Arabidopsis thaliana PMES – Protein phosphatase methylesterase 1 [Q94F26]

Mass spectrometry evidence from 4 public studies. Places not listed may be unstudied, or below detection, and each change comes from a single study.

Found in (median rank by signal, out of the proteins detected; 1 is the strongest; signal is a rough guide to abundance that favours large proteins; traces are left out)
• seed [no. 2900 of 7800 (1 study)]
• root [no. 2500 of 4800 (1 study)]
• seedling [no. 3100 of 6800 (1 study)]

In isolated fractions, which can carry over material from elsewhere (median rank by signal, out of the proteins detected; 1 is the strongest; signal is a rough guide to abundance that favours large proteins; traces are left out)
• seed, monosomes [no. 1400 of 5900 (1 study)]

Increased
• seeds of Arabidopsis thaliana accession Cvi-0 vs seeds of Arabidopsis thaliana accession Col-0; Cvi-0 vs Col-0, imbibed seeds, monosomal fraction: 3.4x (n=3)
• seeds of Arabidopsis thaliana accession Cvi-0 vs seeds of Arabidopsis thaliana accession Col-0; Cvi-0 vs Col-0, imbibed seeds, polysomal fraction: 2.4x (n=3)